**Proteome of CHO DP-12 cells given concentrated hyperosmotic feed versus control medium, day 6 of fed-batch culture**

Chinese hamster ovary DP-12 cells in fed-batch suspension culture received four additions of either a concentrated glucose-, glutamine- and asparagine-rich feed or plain supplemented medium. The concentrated feed raised osmolality well above the physiological 300 mOsm/kg, which stops proliferation and causes the cells to swell. Cells were compared on day 6.

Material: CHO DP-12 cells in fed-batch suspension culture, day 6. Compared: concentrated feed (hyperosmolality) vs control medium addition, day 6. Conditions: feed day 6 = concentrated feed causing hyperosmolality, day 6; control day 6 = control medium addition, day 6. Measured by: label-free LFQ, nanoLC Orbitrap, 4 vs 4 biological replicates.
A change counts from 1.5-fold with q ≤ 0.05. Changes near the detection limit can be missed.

Of 1114 proteins tested, 66 were higher and 45 lower in “feed day 6” than in “control day 6”.

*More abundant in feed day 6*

| symbol | protein id | description | factor | consistent replicates | q |
| --- | --- | --- | --- | --- | --- |
| I79_001876 | G3GVX1 | Ribosome-binding protein 1 | 12x | 4/4 | 0.0002 |
| H671_1g3742 | A0A061IKQ2 | Cornifin-A-like protein | 12x | 4/4 | 0.0003 |
| I79_010649 | G3HJ15 | E3 SUMO-protein ligase RanBP2 | 4.2x | 4/4 | 0.001 |
| I79_021290 | G3IC99 | Septin-11 | 4x | 4/4 | 0.0002 |
| I79_004785 | G3H3G9 | Septin-9 | 3.9x | 4/4 | 0.002 |
| ctsz | Q9EPP7 | Cathepsin Z | 3.7x | 4/4 | 0.01 |
| Nop56 | G3H451 | Nucleolar protein 56 | 3.6x | 4/4 | 0.0004 |
| Nop58 | G3GYX2 | NOP58 | 3x | 4/4 | 0.0005 |
| H671_3g10210 | A0A061IDW1 | Nucleolar and coiled-body phosphoprotein 1-like isoform 1 | 2.8x | 4/4 | 0.002 |
| I79_009418 | G3HFQ4 | Dihydrolipoamide acetyltransferase component of pyruvate dehydrogenase complex | 2.7x | 4/4 | 0.03 |
| Ewsr1 | A0A061IRE1 | Uncharacterized protein | 2.6x | 4/4 | 0.05 |
| Rab5c | G3HLW5 | small monomeric GTPase | 2.6x | 2/2 | 0.03 |
| Ldlr | A0A061I172 |  | 2.5x | 3/3 | 0.007 |
| Igfbp4 | G3I5N6 | Insulin-like growth factor-binding protein 4 | 2.4x | 4/4 | 0.01 |
| CgPICR_020968 | A0A3L7H5D9 | VASP | 2.3x | 4/4 | 0.007 |
| CgPICR_006396 | G3GXQ4 | HADHB | 2.2x | 4/4 | 0.01 |
| Ssbp1 | G3HGL0 | Single-stranded DNA-binding protein, mitochondrial | 2.1x | 4/4 | 0.006 |
| CgPICR_015084 | G3IFH7 | Ribonucloprotein | 2.1x | 4/4 | 0.007 |
| Rbm14 | A0A061I8L8 | RNA-binding protein 14 | 2x | 4/4 | 0.01 |
| Myh10 | G3GY44 | Myosin-10 | 2x | 4/4 | 0.003 |
| I79_016939 | G3I0Q0 | Non-muscle caldesmon | 2x | 4/4 | 0.004 |
| I79_001919 | G3GW11 | Non-specific lipid-transfer protein | 2x | 4/4 | 0.02 |
| I79_016100 | G3HYG7 | DnaJ-like subfamily B member 11 | 2x | 4/4 | 0.05 |
| I79_002545 | G3GXQ3 | Trifunctional enzyme subunit alpha, mitochondrial | 1.9x | 4/4 | 0.007 |
| G3bp2 | G3I9F1 | Ras GTPase-activating protein-binding protein 2 | 1.9x | 4/4 | 0.007 |
| I79_013109 | G3HQK5 | UDP-N-acetylhexosamine pyrophosphorylase | 1.9x | 4/4 | 0.006 |
| Rangap1 | G3I531 | Ran GTPase-activating protein 1 | 1.9x | 4/4 | 0.007 |
| I79_000928 | G3GTE8 | Small ribosomal subunit protein uS7m | 1.9x | 3/3 | 0.02 |
| CgPICR_002480 | G3HRP3 | Citrate synthase | 1.9x | 4/4 | 0.002 |
| Csrp1 | G3H3I9 | Cysteine and glycine-rich protein 1 | 1.9x | 4/4 | 0.01 |
| I79_013731 | G3HSA2 | Myb-binding protein 1A | 1.8x | 4/4 | 0.009 |
| H671_21527 | A0A061HTS8 | Protein ETHE1 | 1.8x | 4/4 | 0.02 |
| Lonp1 | G3HCJ1 | Lon protease homolog, mitochondrial | 1.8x | 4/4 | 0.02 |
| Myh9 | A0A061IEH1 | Myosin-9 | 1.8x | 4/4 | 0.002 |
| Mesdc2 | G3I9P1 | LDLR chaperone MESD | 1.8x | 4/4 | 0.03 |
| Grpel1 | G3GWC4 | GrpE protein homolog | 1.8x | 4/4 | 0.03 |
| I79_023509 | G3II47 | Aconitate hydratase, mitochondrial | 1.8x | 4/4 | 0.002 |
| ITPA | G3H436 | Inosine triphosphate pyrophosphatase | 1.7x | 4/4 | 0.03 |
| I79_003681 | G3H0L9 | Cathepsin B | 1.7x | 4/4 | 0.01 |
| H671_4g11939 | A0A061IAT0 | procollagen-lysine 5-dioxygenase | 1.7x | 4/4 | 0.009 |
| I79_000083 | G3GRD8 | Isoleucyl-tRNA synthetase, mitochondrial | 1.7x | 4/4 | 0.03 |
| CgPICR_018266 | A0A3L7H641 |  | 1.7x | 4/4 | 0.04 |
| H671_3g10221 | A0A061I8C8 | Elongation factor Tu | 1.7x | 4/4 | 0.01 |
| Pcx | G3I4L6 | Pyruvate carboxylase | 1.7x | 4/4 | 0.02 |
| CgPICR_020079 | G3I277 | Dihydrolipoyl dehydrogenase | 1.6x | 4/4 | 0.03 |
| Ogdh | A0A061IR32 | 2-oxoglutarate dehydrogenase | 1.6x | 4/4 | 0.03 |
| Map1b | G3HIT7 | Microtubule-associated protein 1B | 1.6x | 4/4 | 0.02 |
| CgPICR_021359 | A0A3L7H4P3 | ETHE1 | 1.6x | 3/3 | 0.02 |
| Hmgcl | G3HMV6 |  | 1.6x | 4/4 | 0.05 |
| Pofut2 | G3H8Z0 | GDP-fucose protein O-fucosyltransferase 2 | 1.6x | 4/4 | 0.03 |
| Coro1b | G3I3Z5 | Coronin | 1.6x | 4/4 | 0.02 |
| SRI | P05044 | Sorcin | 1.6x | 4/4 | 0.05 |
| I79_020107 | G3I973 | Hypoxia up-regulated protein 1 | 1.6x | 4/4 | 0.004 |
| Mmut | A0A061ILK7 | Methylmalonyl-CoA mutase, mitochondrial | 1.6x | 4/4 | 0.05 |
| I79_007947 | G3HBP3 | Hydroxyacylglutathione hydrolase, mitochondrial | 1.6x | 4/4 | 0.03 |
| I79_009139 | G3HEZ0 | Stress-70 protein, mitochondrial | 1.6x | 4/4 | 0.05 |
| I79_003570 | G3H0B5 | Isocitrate dehydrogenase [NAD] subunit, mitochondrial | 1.5x | 4/4 | 0.04 |
| Vat1 | G3HM03 |  | 1.5x | 4/4 | 0.01 |
| H671_1g2646 | A0A061ING7 | Procollagen galactosyltransferase 1 | 1.5x | 4/4 | 0.03 |
| CgPICR_002492 | G3HRN0 | ATP synthase subunit beta | 1.5x | 4/4 | 0.02 |
| Api5 | G3IH34 |  | 1.5x | 4/4 | 0.05 |
| Cpt2 | G3GTN3 | Carnitine O-palmitoyltransferase 2, mitochondrial | 1.5x | 4/4 | 0.04 |

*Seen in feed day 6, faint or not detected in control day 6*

| symbol | protein id | protein | replicates detected |
| --- | --- | --- | --- |
| I79_018246 | A4URF0 | C-X-C motif chemokine | 4/4 |
| H671_1g3499 | A0A061IGN9 | Lamina-associated polypeptide 2, isoforms beta/delta/epsilon/gamma | 4/4 |
| H671_3g8568 | A0A061IIB1 | Nuclear mitotic apparatus protein 1 | 4/4 |
| Mta2 | A0A061I8L9 | Metastasis-associated protein MTA2 | 4/4 |

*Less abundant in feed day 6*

| gene | accession | name | factor | consistent replicates | q |
| --- | --- | --- | --- | --- | --- |
| I79_010471 | G3HIK0 | Metallothionein | 9.3x | 4/4 | 5e-05 |
| I79_001432 | G3GUR1 | Complement C1r-A subcomponent | 7.4x | 2/2 | 0.0007 |
| FTSJ3 | G3HCU9 | pre-rRNA processing protein FTSJ3 | 3.8x | 3/3 | 0.007 |
| I79_004830 | G3H3I2 | Importin-9 | 3.4x | 2/2 | 0.04 |
| I79_012325 | G3HNI7 | Lymphokine-activated killer T-cell-originated protein kinase | 3.4x | 4/4 | 0.004 |
| Psmb9 | G3HQS8 | Proteasome subunit beta | 3x | 3/3 | 0.04 |
| I79_023037 | G3IGW0 | Protein CTLA-2-beta | 3x | 4/4 | 0.0007 |
| CgPICR_015988 | G3H8Y5 | COL6A1 | 2.9x | 4/4 | 0.02 |
| Stat1 | G3I9F9 | Signal transducer and activator of transcription | 2.9x | 2/2 | 0.007 |
| Cnn2 | G3HF56 | Calponin | 2.6x | 4/4 | 0.005 |
| Gsn | G3HX84 | Gelsolin | 2.5x | 4/4 | 0.02 |
| Dcps | G3HFJ1 | m7GpppX diphosphatase | 2.5x | 4/4 | 0.05 |
| H671_xg20290 | A0A061HXU5 | Ubiquilin-2-like protein | 2.4x | 3/3 | 0.02 |
| Tsen34 | A0A061HTV9 | tRNA-splicing endonuclease subunit Sen34 | 2.2x | 4/4 | 0.03 |
| CgPICR_001493 | A0A3L7HGX8 | Deoxyuridine 5-triphosphate nucleotidohydrolase | 2.2x | 4/4 | 0.02 |
| CgPICR_000845 | A0A3L7HJP2 | DHX9 | 2.1x | 4/4 | 0.03 |
| Bzw2 | A0A3L7HHZ8 | eIF5-mimic protein 1 | 2.1x | 4/4 | 0.02 |
| CgPICR_014501 | A0A3L7IFL8 | NOTCH2NL | 2.1x | 4/4 | 0.02 |
| CIAPIN1 | G3HIL4 | Anamorsin | 2.1x | 4/4 | 0.008 |
| Tuba1b | G3I6I6 | Tubulin alpha chain | 2.1x | 4/4 | 0.03 |
| Nap1l1 | A0A061IHW7 | NAP1L1 | 2x | 4/4 | 0.05 |
| Zpr1 | A0A3L7HSE5 | Zinc finger protein ZPR1 | 2x | 3/3 | 0.03 |
| Cops7a | G3GUN6 | COP9 signalosome complex subunit 7a | 2x | 3/3 | 0.04 |
| I79_017574 | G3I2E4 | Caspase-1 | 1.9x | 4/4 | 0.01 |
| CgPICR_013366 | G3HTA6 | EPM2A-interacting protein 1 | 1.9x | 4/4 | 0.03 |
| CgPICR_003012 | G3H750 | CAST | 1.9x | 3/3 | 0.05 |
| Uap1l1 | A0A3L7HDH6 | UDP-N-acetylhexosamine pyrophosphorylase-like protein 1 | 1.8x | 4/4 | 0.02 |
| CgPICR_010203 | G3H7Z2 | Transgelin | 1.8x | 4/4 | 0.002 |
| Mettl3 | A0A061IKX7 | Sal-like protein 2 | 1.8x | 4/4 | 0.01 |
| Pycr3 | A0A061IJX1 | Pyrroline-5-carboxylate reductase 3 | 1.8x | 4/4 | 0.02 |
| Plin4 | A0A3L7HKZ8 | Perilipin-4 | 1.7x | 4/4 | 0.01 |
| Ctnnd1 | G3HRJ7 | Catenin delta-1 | 1.7x | 4/4 | 0.03 |
| Hmgcs1 | G3HMY0 | 3-hydroxy-3-methylglutaryl coenzyme A synthase | 1.7x | 4/4 | 0.02 |
| I79_021281 | G3IC91 | von Willebrand factor A domain-containing protein 5A | 1.7x | 4/4 | 0.02 |
| I79_006477 | G3H7Y1 | Peroxisomal biogenesis factor 19 | 1.7x | 4/4 | 0.03 |
| Raly | A0A061HXV6 | RNA-binding protein Raly-like protein | 1.7x | 4/4 | 0.02 |
| Sptbn1 | A0A061IRC2 | Spectrin beta chain, brain 1 isoform 1 | 1.6x | 4/4 | 0.03 |
| CgPICR_008589 | A0A3L7HX59 | Fumarylacetoacetase | 1.6x | 4/4 | 0.02 |
| CgPICR_014506 | G3HP75 | D-3-phosphoglycerate dehydrogenase | 1.6x | 4/4 | 0.03 |
| NUBP1 | A0A061HZP1 | Cytosolic Fe-S cluster assembly factor NUBP1 | 1.6x | 4/4 | 0.03 |
| I79_016036 | G3HYB2 | Sepiapterin reductase | 1.5x | 4/4 | 0.03 |
| Pcna | G3H412 | Proliferating cell nuclear antigen | 1.5x | 4/4 | 0.04 |
| Hnrnpab | G3H2E2 |  | 1.5x | 4/4 | 0.05 |
| H671_1g1151 | A0A061IQX9 | Regulator of nonsense transcripts 1 | 1.5x | 4/4 | 0.03 |

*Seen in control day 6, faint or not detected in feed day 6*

| gene name | accession | protein | replicates detected |
| --- | --- | --- | --- |
| Uba3 | G3GS62 | NEDD8-activating enzyme E1 catalytic subunit | 4/4 |

The largest rises are cornifin-A-like protein (a small proline-rich cross-linking protein linked to exit from proliferation) and ribosome-binding protein 1. Septin-9 and septin-11, nucleolar proteins NOP56 and NOP58, and several mitochondrial enzymes also increase. Metallothionein, complement C1r, STAT1 and the proteasome subunit PSMB9 fall. The feed condition differs in nutrient supply as well as osmolality, and the fed cells are no longer dividing.